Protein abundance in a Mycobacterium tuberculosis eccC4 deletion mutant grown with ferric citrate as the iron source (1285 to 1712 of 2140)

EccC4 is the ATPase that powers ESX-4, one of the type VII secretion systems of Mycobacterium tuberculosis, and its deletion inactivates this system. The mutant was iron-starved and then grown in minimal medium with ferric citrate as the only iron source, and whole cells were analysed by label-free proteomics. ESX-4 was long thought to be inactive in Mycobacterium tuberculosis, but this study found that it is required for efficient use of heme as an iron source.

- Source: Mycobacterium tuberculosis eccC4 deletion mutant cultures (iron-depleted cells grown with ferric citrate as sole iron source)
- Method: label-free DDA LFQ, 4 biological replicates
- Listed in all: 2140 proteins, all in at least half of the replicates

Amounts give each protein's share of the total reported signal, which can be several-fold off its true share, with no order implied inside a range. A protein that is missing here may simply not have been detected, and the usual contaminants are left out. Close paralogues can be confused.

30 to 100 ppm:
Biotin-dependent 3-methylcrotonyl-coenzyme A carboxylase beta1 subunit (accD1) [I6YDK7]; Biotin-dependent acetyl-/propionyl-coenzyme A carboxylase epsilon subunit (accE5) [P96886]; Acetate kinase (ackA) [P9WQH1]; Probable alcohol dehydrogenase AdhA (adhA) [P9WQC1]; Alanine racemase (alr) [P9WQA9]; Putative amidase AmiA2 (amiA2) [P9WQ99]; Putative amidase AmiB2 (amiB2) [P9WQ97]; Oxidative stress regulator AosR (aosR) [P9WM25]; Uncharacterized membrane protein ArfC (arfC) [P9WJG5]; Probable shikimate 5-dehydrogenase AroE (5-dehydroshikimate reductase) (aroE) [I6Y120]; 3-dehydroquinate dehydratase (aroQ) [P9WPX7]; Valine--pyruvate aminotransferase (aspB) [P96847]; Alanine aminotransferase (aspC) [P9WQ91]; Hydrophilic compounds import ATP-binding/permease protein BacA (bacA) [P9WQI9]; Adenosylmethionine-8-amino-7-oxononanoate aminotransferase (bioA) [P9WQ81]; Carbamoyl phosphate synthase small chain (carA) [P9WPK5]; Cellulose/chitin binding protein Rv1987 (CBD2) [P9WLQ1]; Cytidine deaminase (cdd) [P9WPH3]; Probable CDP-diacylglycerol pyrophosphatase (cdh) [P9WPG9].
Glucanase (celA1) [Q79G13]; Coproporphyrinogen III oxidase (cgoX) [P9WMP1]; Cholesterol oxidase (choD) [P9WMV9]; Diacyltrehalose acyltransferase Chp2 (chp2) [O50440]; Cyclopropane mycolic acid synthase 1 (cmaA1) [P9WPB7]; Cytidylate kinase (cmk) [P9WPA9]; Pantothenate kinase (coaA) [P9WPA7]; Coenzyme A biosynthesis bifunctional protein CoaBC (coaBC) [P9WNZ1]; Dephospho-CoA kinase (coaE) [P9WPA3]; NAD-dependent protein deacylase (cobB) [P9WGG3]; Cobalamin biosynthesis protein CobN (cobN) [O53498]; Probable cob(I)alamin adenosyltransferase CobO (Corrinoid adenosyltransferase) (Corrinoid adotransferase activity) (cobO) [I6Y1V6]; Cobyric acid synthase (cobQ) [P9WP95]; CRISPR system endoribonuclease Csm6 (csm6) [P71635]; Probable cytochrome c oxidase subunit 1 (ctaD) [P9WP71]; Possible metal cation transporting P-type ATPase CtpH (ctpH) [P96271]; Probable carboxylesterase Culp3 (cut3) [P9WP39]; Carboxylesterase/lipase Culp6 (cut6) [O53581]; D-amino-acid oxidase (dao) [P9WP27].
Deoxyribose-phosphate aldolase (deoC) [P9WP03]; Haloalkane dehalogenase 2 (dhmA2) [P9WMS1]; ATP-dependent helicase DinG (dinG) [P9WMR5]; DNA polymerase III subunit alpha (dnaE1) [P9WNT7]; DNA primase (dnaG) [P9WNW1]; Probable periplasmic dipeptide-binding lipoprotein DppA (dppA) [I6X811]; Doxorubicin resistance ATP-binding protein DrrA (drrA) [P9WQL9]; ESX conserved component EccC2. ESX-2 type VII secretion system protein. Possible membrane protein (eccC2) [O05450]; ESX-3 secretion system protein EccC3 (eccC3) [P9WNA9]; ESX-5 secretion system protein EccD5 (eccD5) [P9WNP9]; ESX-2 secretion system protein EccE2 (eccE2) [P9WJE7]; Enoyl-CoA hydratase EchA19 (echA19) [O53561]; Enoyl-CoA hydratase EchA2 (Enoyl hydrase) (Unsaturated acyl-CoA hydratase) (Crotonase) (echA2) [O07179]; Possible enoyl-CoA hydratase EchA4 (Enoyl hydrase) (Unsaturated acyl-CoA hydratase) (Crotonase) (echA4) [I6Y8F2]; Probable arabinosyltransferase A (embA) [P9WNL9]; Probable epoxide hydrolase EphC (Epoxide hydratase) (ephC) [O06576]; Possible epoxide hydrolase EphF (Epoxide hydratase) (Arene-oxide hydratase) (ephF) [P96811]; ESX-1 secretion-associated protein EspD (espD) [P9WJD5]; ESX-1 secretion-associated protein EspG1 (espG1) [P96210].
ESX-3 secretion-associated protein EspG3 (espG3) [P9WJC7]; ESAT-6-like protein EsxW (esxW/esxJ) [P9WNI3]; Mycobacterial beta-ketoacyl-[acyl-carrier-protein] synthase III (fabH) [P9WNG3]; Long-chain-fatty-acid--CoA ligase FadD13 (fadD13) [P9WQ37]; p-hydroxybenzoic acid--AMP ligase FadD22 (fadD22) [P9WQ61]; Probable long-chain-fatty-acid--AMP ligase FadD30 (fadD30) [P9WQ57]; Probable fatty-acid-CoA ligase FadD5 (Fatty-acid-CoA synthetase) (Fatty-acid-CoA synthase) (fadD5) [O07411]; Medium/long-chain-fatty-acid--CoA ligase FadD8 (fadD8) [O06417]; Acyl-CoA dehydrogenase FadE12 (fadE12) [P9WQG3]; Probable acyl-CoA dehydrogenase FadE20 (fadE20) [O33229]; Acyl-CoA dehydrogenase FadE27 (fadE27) [I6Y3Q0]; Probable acyl-CoA dehydrogenase FadE31 (fadE31) [I6YGH7]; Probable acyl-CoA dehydrogenase FadE35 (fadE35) [O53577]; Probable acyl-CoA dehydrogenase FadE9 (fadE9) [I6Y4R2]; Probable NADPH dependent 2,4-dienoyl-CoA reductase FadH (2,4-dienoyl coenzyme A reductase) (4-enoyl-CoA reductase) (fadH) [O50431]; Probable fatty-acid-CoA racemase Far (far) [I6Y8Y0]; Phosphoenolpyruvate transferase (fbiA) [P9WP81]; Ferredoxin (fdxA) [P9WNE7]; Cell division protein FtsQ (ftsQ) [P9WNA1].
Possible GDP-mannose 4,6-dehydratase Gca (GDP-D-mannose dehydratase) (gca) [O53634]; Glucose-1-phosphate adenylyltransferase (glgC) [P9WN43]; Bifunctional protein GlmU (glmU) [P9WMN3]; Probable glycerophosphodiester phosphodiesterase 2 (glpQ2) [O07244]; Glycerol-3-phosphate dehydrogenase [NAD(P)+] 1 (gpsA1) [P9WN75]; Imidazole glycerol phosphate synthase subunit HisF (hisF) [P9WMM3]; ATP phosphoribosyltransferase (hisG) [P9WMN1]; Phosphoribosyl-AMP cyclohydrolase (hisI) [P9WMM7]; Probable DNA polymerase III subunit delta (holA) [P71730]; Probable hydratase (hsaE) [I6XHH5]; (2E,6E)-farnesyl diphosphate synthase (idsA2) [O53507]; Isoniazid-induced protein IniA (iniA) [P9WJ99]; Isoniazid-induced protein IniC (iniC) [P9WJ95]; 2-C-methyl-D-erythritol 2,4-cyclodiphosphate synthase (ispF) [P9WKG5]; 3-ketosteroid-9-alpha-monooxygenase, oxygenase component (kshA) [P71875]; Signal peptidase I (lepB) [P9WKA1]; Phosphatidylglycerol--prolipoprotein diacylglyceryl transferase (lgt) [P9WK93]; DNA ligase C (ligC) [L0TDE1]; Multifunctional non-homologous end joining DNA repair protein LigD (ligD) [P9WNV3].
Lipoyl synthase (lipA) [P9WK91]; Probable lipase LipE (lipE) [P72041]; Probable esterase/lipase LipP (lipP) [O53190]; Lipase LipV (lipV) [L0TC47]; Possible esterase LipW (lipW) [P96399]; Probable lipoprotein LppI (lppI) [O53489]; Putative lipoprotein LppJ (lppJ) [P9WK77]; Putative lipoprotein LppK (lppK) [P9WK75]; Probable conserved lipoprotein LppL (lppL) [O06237]; Probable conserved lipoprotein LppR (lppR) [P71740]; Probable conserved lipoprotein LpqG (lpqG) [I6X7X3]; Probable lipoprotein LpqZ (lpqZ) [O50459]; Possible lipoprotein LprC (lprC) [O86337]; Putative lipoprotein LprE (lprE) [P9WK49]; Endoribonuclease MazF4 (mazF4) [P9WII5]; Endoribonuclease MazF6 (mazF6) [P9WII3]; NAD(+) phosphorylase MbcT (mbcT) [P9WLP9]; Mce-family protein Mce1A (mce1A) [Q79FZ9]; Mce-family protein Mce1D (mce1D) [O07416].
Copper transporter MctB (mctB) [P9WJ83]; Demethylmenaquinone methyltransferase (menG) [P9WFR3]; Pre-mycofactocin synthase (mftD) [P9WND7]; Non-homologous end joining protein Ku (mku) [P9WKD9]; Phthiocerol dimycocerosate exporter MmpL7 (mmpL7) [P9WJU7]; Molybdopterin synthase catalytic subunit 1 (moaE1) [P9WJR3]; Possible molybdopterin biosynthesis protein MoeW (moeW) [P95234]; Probable molybdopterin biosynthesis Mog protein (mog) [I6Y8Y8]; Probable malate:quinone oxidoreductase (mqo) [P9WJP5]; Peptide-methionine (R)-S-oxide reductase (msrB) [I6YA00]; Proline-rich 28 kDa antigen (mtc28) [P9WIM9]; S-methyl-5'-thioadenosine phosphorylase (mtnP) [O06401]; UDP-N-acetylglucosamine 1-carboxyvinyltransferase (murA) [P9WJM1]; Probable methylmalonyl-CoA mutase small subunit (mutA) [P9WJK7]; Probable methylmalonyl-CoA mutase large subunit (mutB) [P9WJK5]; 8-oxo-(d)GTP phosphatase (mutT1) [P9WIY3]; Putative 8-oxo-dGTP diphosphatase 3 (mutT3) [P9WIX9]; Mycosin-1 (mycP1) [O05461]; Mycosin-2 (mycP2) [O05458].
Mycosin-5 (mycP5) [O53945]; Probable respiratory nitrate reductase (Beta chain) NarH (narH) [O06560]; Probable transcriptional regulatory protein NarL (narL) [P9WGM5]; Nitrate reductase-like protein NarX (narX) [P9WJQ1]; Type II NADH:quinone oxidoreductase Ndh (ndh) [P95160]; Endonuclease III (nth) [P9WQ11]; Oligopeptide-binding protein OppA (oppA) [P9WGU5]; Trehalose-phosphate phosphatase (otsB) [P9WFZ5]; 3-methyl-2-oxobutanoate hydroxymethyltransferase (panB) [P9WIL7]; Probable chromosome partitioning protein ParA (parA) [Q1LVD4]; ATP-dependent 6-phosphofructokinase isozyme 2 (pfkB) [P9WID3]; Protein PhoH2 (phoH2) [O53443]; Serine/threonine-protein kinase PknE (pknE) [P9WI77]; Serine/threonine-protein kinase PknK (pknK) [P9WI65]; Putative inactive phenolphthiocerol synthesis polyketide synthase type I Pks1 (pks1) [P96285]; Putative ligase Rv1013 (pks16) [O05598]; Glycerol-3-phosphate acyltransferase (plsB) [P9WI61]; PlsC domain-containing protein (plsC) [I6YDI9]; Probable phosphomannomutase PmmB (Phosphomannose mutase) (pmmB) [O53360].
PPE family protein PPE18 (PPE18) [L7N675]; PPE family protein PPE32 (PPE32) [P9WI05]; PE family protein PPE60 (PPE60) [Q6MWX1]; NAD kinase (ppnK) [P9WHV7]; Possible osmoprotectant (Glycine betaine/carnitine/choline/L-proline) binding lipoprotein ProX (proX) [O69725]; Phosphatidylserine decarboxylase proenzyme (psd) [P9WHQ5]; Phosphate import ATP-binding protein PstB 2 (pstB2) [P9WQK9]; Serine/threonine protein phosphatase PstP (pstP) [P9WHW5]; Orotidine 5'-phosphate decarboxylase (pyrF) [P9WIU3]; Bifunctional protein PyrR (pyrR) [P9WHK3]; DNA replication and repair protein RecF (recF) [P9WHI9]; DNA repair protein RecN (recN) [P9WHI7]; Bifunctional (p)ppGpp synthase/hydrolase RelA (relA) [P9WHG9]; Probable ATP-dependent RNA helicase RhlE (rhlE) [O05855]; Riboflavin biosynthesis protein RibBA (ribBA) [P9WHF1]; Riboflavin biosynthesis protein (ribF) [I6X5C9]; Peptidoglycan endopeptidase RipB (ripB) [P9WHU5]; Ribonuclease 3 (rnc) [P9WH03]; Anti-sigma-D factor RsdA (rsdA) [P9WJ71].
Holliday junction branch migration complex subunit RuvA (ruvA) [P9WGW3]; UPF0301 protein Rv0038 (Rv0038) [P9WFK5]; Conserved protein (Rv0052) [I6Y6S3]; SnoaL-like domain-containing protein (Rv0141c) [P96818]; Putative S-adenosyl-L-methionine-dependent methyltransferase Rv0145 (Rv0145) [P9WFJ1]; Possible quinone oxidoreductase (NADPH:quinone oxidoreductase) (Zeta-crystallin) (Rv0149) [P96826]; Conserved protein (Rv0163) [O07408]; Probable conserved transmembrane protein (Rv0180c) [O07424]; Conserved protein (Rv0201c) [O53652]; Uncharacterized protein (Rv0209) [P96391]; Possible oxidoreductase (Rv0245) [O53667]; Probable succinate dehydrogenase [membrane anchor subunit] (Succinic dehydrogenase) (Rv0249c) [O53671]; TetR_C_16 domain-containing protein (Rv0258c) [P95215]; DNA ligase D polymerase domain-containing protein (Rv0269c) [P95226]; Conserved protein (Rv0293c) [O53697]; Probable conserved integral membrane protein (Rv0308) [O07235]; Uncharacterized protein (Rv0311) [O07238]; Possible conserved membrane protein (Rv0314c) [O07241]; Possible muconolactone isomerase (Rv0316) [O07243].
Possible transcriptional regulatory protein (Possibly TetR/AcrR-family) (Rv0328) [O07252]; Possible transcriptional regulatory protein (Rv0348) [O06299]; Uncharacterized protein (Rv0349) [O06300]; Probable conserved membrane protein (Rv0361) [O06311]; Possible conserved secreted protein (Rv0383c) [O53718]; Flavohemoglobin (Rv0385) [Q7ARS9]; Beta lactamase like protein (Rv0406c) [O86336]; Conserved protein (Rv0443) [O53728]; Uncharacterized HTH-type transcriptional regulator Rv0474 (Rv0474) [P9WMH9]; Uncharacterized protein Rv0477 (Rv0477) [P9WKV9]; Uncharacterized protein Rv0501 (Rv0501) [P9WKT3]; GDSL lipase Rv0518 (Rv0518) [O33363]; Possible thioredoxin protein (Thiol-disulfide interchange protein) (Rv0526) [O06392]; Conserved protein (Rv0543c) [O06409]; Fatty acyl-CoA reductase Rv0547c (Rv0547c) [O06413]; Uncharacterized HTH-type transcriptional regulator Rv0681 (Rv0681) [O53789]; Probable membrane protein (Rv0686) [I6XVZ6]; Uncharacterized protein Rv0738 (Rv0738) [P9WKS3]; Uncharacterized oxidoreductase Rv0770 (Rv0770) [P9WNY3].
Metallo-beta-lactamase superfamily protein,putative (Rv0787) [P71840]; Conserved protein (Rv0791c) [I6X9T8]; Conserved protein (Rv0825c) [O53836]; Putative S-adenosyl-L-methionine-dependent methyltransferase Rv0830 (Rv0830) [P9WFI3]; Uncharacterized MFS-type transporter Rv0849 (Rv0849) [P9WJX5]; HTH-type transcriptional regulator Rv0880 (Rv0880) [P9WMF1]; Uncharacterized protein Rv0883c (Rv0883c) [P9WKQ7]; Putative HTH-type transcriptional regulator Rv0890c (Rv0890c) [P9WMG1]; Uncharacterized protein Rv0897c (Rv0897c) [P9WKP7]; Uncharacterized protein Rv0906 (Rv0906) [P9WKP3]; Toxin Rv0910 (Rv0910) [P9WJ05]; Conserved protein (Rv0911) [I6XA34]; Possible lipid carrier protein or keto acyl-CoA thiolase (Rv0914c) [I6XWJ8]; Uncharacterized protein Rv0966c (Rv0966c) [P9WKM1]; Uncharacterized protein Rv0968 (Rv0968) [P9WKL9]; Uncharacterized ABC transporter ATP-binding protein Rv0986 (Rv0986) [P9WQK1]; 5-formyltetrahydrofolate cyclo-ligase (Rv0992c) [O05575]; DUF5642 domain-containing protein (Rv0999) [O05582]; Probable oxidoreductase (Rv1050) [O53398].
SRPBCC family protein (Rv1060) [O53408]; Conserved protein (Rv1084) [O53432]; (2Z,6E)-farnesyl diphosphate synthase (Rv1086) [P9WFF5]; Probable membrane glycine and proline rich protein (Rv1097c) [O53445]; Conserved protein (Rv1118c) [O06570]; F420H(2)-dependent reductase Rv1155 (Rv1155) [O06553]; Probable aminotransferase Rv1178 (Rv1178) [O50434]; Conserved protein (Rv1194c) [O05296]; dITP/XTP pyrophosphatase (Rv1341) [P9WMR7]; Uncharacterized protein Rv1360 (Rv1360) [P9WM03]; Multidomain regulatory protein Rv1364c (Rv1364c) [P9WLZ7]; Nucleotide-binding protein Rv1421 (Rv1421) [P9WFQ3]; Putative gluconeogenesis factor (Rv1422) [P9WMU5]; Ligand-binding SRPBCC domain-containing protein (Rv1443c) [O06816]; Conserved protein (Rv1455) [O53147]; Probable unidentified antibiotic-transport ATP-binding protein ABC transporter (Rv1458c) [O53149]; Membrane protein Rv1476 (Rv1476) [O53167]; Conserved membrane protein (Rv1487) [P71767]; Uncharacterised methyltransferase Rv1498c (Rv1498c) [P9WLW9].
Uncharacterized protein Rv1501 (Rv1501) [P9WI91]; Transferase (Rv1505c) [P71784]; Conserved protein (Rv1513) [P71792]; Probable sugar transferase (Rv1516c) [P71795]; Possible Inv protein (Rv1566c) [O06624]; Conserved protein (Rv1571) [O06619]; Probable PhiRv1 integrase (Rv1586c) [O06604]; Conserved protein (Rv1593c) [O06597]; DUF402 domain-containing protein (Rv1632c) [O06149]; Adenylate cyclase (ATP pyrophosphate-lyase) (Adenylyl cyclase) (Rv1647) [P94982]; AhpC-TSA domain-containing protein (Rv1676) [O53923]; D-glycerol 3-phosphate phosphatase (Rv1692) [O33194]; Uncharacterized RNA pseudouridine synthase Rv1711 (Rv1711) [P9WHQ1]; HTH-type transcriptional regulator Rv1719 (Rv1719) [P71977]; Uncharacterized protein (Rv1748) [P72005]; Possible exported protein (Rv1761c) [O06796]; Encapsulin nanocompartment protein Rv1762c (Rv1762c) [O06797]; Probable oxidoreductase (Rv1774) [O33177]; NADH dehydrogenase-like protein Rv1812c (Rv1812c) [P9WJJ1].
Possible flavoprotein (Rv1817) [Q50616]; Uncharacterized HTH-type transcriptional regulator Rv1828 (Rv1828) [P9WME7]; Uncharacterized HTH-type transcriptional regulator Rv1830 (Rv1830) [P9WME5]; Probable short-chain type dehydrogenase (Rv1865c) [P95150]; Conserved protein (Rv1867) [P95148]; Probable short-chain type dehydrogenase/reductase (Rv1882c) [O07749]; Lactamase_B domain-containing protein (Rv1913) [O07720]; Probable membrane protein (Rv1920) [O53962]; Probable conserved lipoprotein (Rv1922) [P95291]; Probable short-chain type dehydrogenase/reductase (Rv1928c) [P95286]; Conserved protein (Rv1977) [O53978]; Uncharacterized protein Rv1993c (Rv1993c) [P9WLP5]; Uncharacterized protein Rv2001 (Rv2001) [P9WLN5]; Uncharacterized protein Rv2003c (Rv2003c) [P9WJZ5]; Uncharacterized protein Rv2004c (Rv2004c) [P9WLN3]; Conserved protein (Rv2114) [O33249]; DUF503 domain-containing protein (Rv2117) [O33252]; PDDEXK_1 domain-containing protein (Rv2119) [O33254]; 3'-5' exoribonuclease Rv2179c (Rv2179c) [P9WJ73].
Uncharacterized protein Rv2203 (Rv2203) [P9WLI7]; Uncharacterized protein Rv2219 (Rv2219) [P9WLI1]; Possible oxidoreductase (Rv2263) [O53537]; Probable antibiotic-resistance protein (Rv2303c) [Q50662]; Uncharacterized protein Rv2313c (Rv2313c) [P9WLB7]; Conserved protein (Rv2327) [P71885]; Uncharacterized protein (Rv2360c) [O05838]; PhoH-like protein (Rv2368c) [P9WIA3]; Conserved protein (Rv2405) [P71738]; AAA domain-containing protein (Rv2426c) [P71922]; Uncharacterized protein (Rv2474c) [I6X4D6]; Putative diacyglycerol O-acyltransferase Rv2484c (Rv2484c) [P9WKB3]; ERCC4 domain-containing protein (Rv2529) [P95024]; Putative pre-16S rRNA nuclease (Rv2554c) [P9WGV7]; Uncharacterized protein Rv2558 (Rv2558) [P9WLA3]; Uncharacterized protein Rv2568c (Rv2568c) [P9WL95]; Uncharacterized protein Rv2569c (Rv2569c) [P9WL93]; Uncharacterized protein Rv2574 (Rv2574) [P9WL87]; Conserved protein (Rv2616) [O06198].
Uncharacterized protein Rv2633c (Rv2633c) [P9WL59]; Possible PhiRv2 prophage protein (Rv2650c) [P71947]; Uncharacterized protein Rv2667 (Rv2667) [P9WPC7]; Possible exported alanine and valine rich protein (Rv2668) [P71965]; Conserved hypothetical alanine rich protein (Rv2681) [I6XF17]; Conserved protein (Rv2683) [I6X540]; Conserved alanine and valine and glycine rich protein (Rv2689c) [O07191]; Conserved protein (Rv2704) [I6YA21]; S-adenosyl-L-methionine-dependent methyltransferase (Rv2751) [I6YEA3]; Uncharacterized zinc protease Rv2782c (Rv2782c) [P9WHT5]; YlxR domain-containing protein (Rv2840c) [I6XFF7]; Probable conserved transmembrane alanine rich protein (Rv2843) [I6YAE2]; Conserved alanine rich protein (Rv2844) [I6Y1V1]; Uncharacterized protein Rv2850c (Rv2850c) [P9WPR3]; UPF0039 protein Rv2851c (Rv2851c) [P9WFQ5]; Putative glutamine amidotransferase Rv2859c (Rv2859c) [O33341]; HTH-type transcriptional repressor Rv2887 (Rv2887) [P9WME9]; PGL/p-HBAD biosynthesis glycosyltransferase Rv2958c (Rv2958c) [P9WFR1]; Conserved protein (Rv2991) [O53240].
Protein Rv3035 (Rv3035) [I6XFZ8]; Probable monooxygenase (Rv3049c) [I6Y2E2]; Possible transcriptional regulatory protein (Probably TetR-family) (Rv3058c) [P95100]; Possible hydrolase (Rv3077) [Q6MX15]; Conserved protein (Rv3079c) [I6XG43]; Protease Rv3090 (Rv3090) [O05769]; Conserved protein (Rv3091) [I6YB49]; Probable mycobacterial cidal antitoxin Rv3188 (Rv3188) [O53334]; Endopeptidase La (Rv3194c) [O53340]; Conserved protein (Rv3207c) [O05859]; Conserved protein (Rv3218) [O05848]; Ribosome small subunit-dependent GTPase A (Rv3228) [O05873]; NADPH oxidoreductase (Rv3230c) [P9WNE9]; Conserved protein (Rv3237c) [O05882]; Uncharacterized protein (Rv3243c) [O05888]; Exonuclease (Rv3259) [O53352]; Conserved protein (CPSA-related protein) (Rv3267) [P96872]; Uncharacterized methyltransferase Rv3342 (Rv3342) [P9WK01]; Phosphatase Rv3376 (Rv3376) [P9WMS5].
Conserved protein (Rv3438) [I6X7B3]; Possible exported protein (Rv3483c) [I6X7F2]; Transcriptional regulator Rv3488 (Rv3488) [I6X7F9]; HTH-type transcriptional regulator Rv3575c (Rv3575c) [P96857]; Possible hydrolase (Rv3591c) [I6YGL1]; Probable conserved transmembrane protein rich in alanine and arginine and proline (Rv3604c) [O06278]; Uncharacterized protein Rv3633 (Rv3633) [P9WI89]; Possible hydrolase (Rv3677c) [I6XHY3]; Conserved protein (Rv3683) [I6X827]; Delta(24)-sterol reductase (Rv3719) [O69686]; DNA ligase D polymerase domain-containing protein (Rv3730c) [O69697]; Conserved protein (Rv3732) [O69699]; Conserved protein (Rv3773c) [P72040]; Uncharacterized protein Rv3786c (Rv3786c) [P9WKW9]; Conserved protein (Rv3813c) [O07810]; Uncharacterized membrane protein Rv3835 (Rv3835) [P9WKW5]; Immunity factor for TNT (Rv3902c) [O05443]; Probable succinyl-CoA:3-ketoacid coenzyme A transferase subunit A (scoA) [P9WPW5]; Possible segregation and condensation protein ScpB (scpB) [I6XCB2].
succinate dehydrogenase (sdhB) [O53371]; Protein translocase subunit SecD (secD) [P9WGP1]; Protein translocase subunit SecY (secY) [P9WGN3]; Cell division protein SepF (sepF) [P9WGJ5]; Thymidylate synthase ThyA (thyA) [P9WFR9]; tRNA (guanine-N(7)-)-methyltransferase (trmB) [P9WFY9]; Anthranilate phosphoribosyltransferase (trpD) [P9WFX5]; Anthranilate synthase component 2 (trpG) [P9WN35]; tRNA pseudouridine synthase A (truA) [P9WHP9]; tRNA pseudouridine synthase B (truB) [P9WHP7]; Urease subunit alpha (ureC) [P9WFF1]; Ribonuclease VapC11 (vapC11) [P9WFA5]; Ribonuclease VapC15 (vapC15) [P9WF97]; Ribonuclease VapC17 (vapC17) [P9WF95]; Ribonuclease VapC4 (vapC4) [O07783]; Ribonuclease VapC51 (vapC51) [L0T5V6]; N-acetylglucosaminyl-diphospho-decaprenol L-rhamnosyltransferase (wbbL) [P9WMY3]; Membrane protein insertase YidC (yidC) [P9WIT5]; Zinc uptake regulation protein (zur) [P9WN85].

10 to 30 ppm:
Probable aldehyde dehydrogenase NAD dependent AldA (Aldehyde dehydrogenase (aldA) [I6X9R9]; Cytochrome P450 143 (cyp143) [P9WPL3]; ESX-2 secretion system protein EccA2 (eccA2) [P9WPH7]; Probable enoyl-CoA hydratase EchA11 (Enoyl hydrase) (Unsaturated acyl-CoA hydratase) (Crotonase) (echA11) [O06541]; F420-dependent hydroxymycolic acid dehydrogenase (fgd2) [P96809]; Galactofuranosyltransferase GlfT2 (glfT2) [O53585]; Acyl-CoA dehydrogenase IpdE2 (ipdE2) [I6YCF5]; (5R,7aS)-5-hydroxy-7a-methyl-1-oxo-2,3,5,6,7,7a-hexahydro-1H-indene-carboxyl-CoA reductase (ipdF) [I6YCF0]; Octanoyltransferase (lipB) [P9WK83]; HTH-type transcriptional regulator Mce2R (mce2R) [P9WMG5]; Probable molybdenum cofactor biosynthesis protein MoeB2 (MPT-synthase sulfurylase) (Molybdopterin synthase sulphurylase) (moeB2) [L7N674]; UDP-N-acetylglucosamine--N-acetylmuramyl-(pentapeptide) pyrophosphoryl-undecaprenol N-acetylglucosamine transferase (murG) [P9WJK9]; Glutamate racemase (murI) [P9WPW9]; Type II NADH:quinone oxidoreductase NdhA (ndhA) [P95200]; Serine/threonine-protein kinase PknF (pknF) [P9WI75]; Glutamate 5-kinase (proB) [P9WHU9]; Phosphate acetyltransferase (pta) [P9WHP1]; RecBCD enzyme subunit RecC (recC) [P9WIQ5]; Peptidoglycan endopeptidase RipA (ripA) [O53168]; Putative diacyglycerol O-acyltransferase Rv0221 (Rv0221) [P9WKB7]; Possible RNA methyltransferase (RNA methylase) (Rv0380c) [O53715]; Uncharacterized protein Rv0498 (Rv0498) [P9WKU1]; Neutral ceramidase (Rv0669c) [O06769]; Nuclear transport factor 2 family protein (Rv0762c) [I6XW93]; Conserved protein (Rv0862c) [O53874]; Conserved protein (Rv0907) [O05900]; Possible magnesium chelatase (Rv0958) [P71552]; Conserved protein (Rv1069c) [O53417]; YceI domain-containing protein (Rv1890c) [O07742]; Uncharacterized protein Rv1998c (Rv1998c) [P9WLN9].
Uncharacterized glycosyl hydrolase Rv2006 (Rv2006) [P9WN15]; Uncharacterized protein Rv2197c (Rv2197c) [P9WLI9]; Uncharacterized protein Rv2240c (Rv2240c) [P9WLG7]; Uncharacterized ABC transporter ATP-binding protein Rv2326c (Rv2326c) [P9WQI7]; Helix-turn-helix domain-containing protein (Rv2516c) [I6YDM0]; Uncharacterized lipoprotein Rv2585c (Rv2585c) [P9WL77]; Uncharacterized protein Rv2597 (Rv2597) [P9WL73]; DUF3039 domain-containing protein (Rv2708c) [I6X562]; DUF1802 family protein (Rv2828c) [I6X5G8]; 2-aminoglycoside phosphotransferase (Rv3225c) [O05841]; Probable phosphatase Rv3661 (Rv3661) [P9WGJ1]; SnoaL-like domain-containing protein (Rv3768) [P72035]; Hydroxymethylpyrimidine/phosphomethylpyrimidine kinase (thiD) [P9WG77]; Thiamine-monophosphate kinase (thiL) [P9WG71]; Decaprenyl diphosphate synthase (uppS) [P9WFF7]; Ribonuclease VapC2 (vapC2) [P9WFB9]; Ribonuclease VapC33 (vapC33) [P9WF69]; Ribonuclease VapC37 (vapC37) [O53501].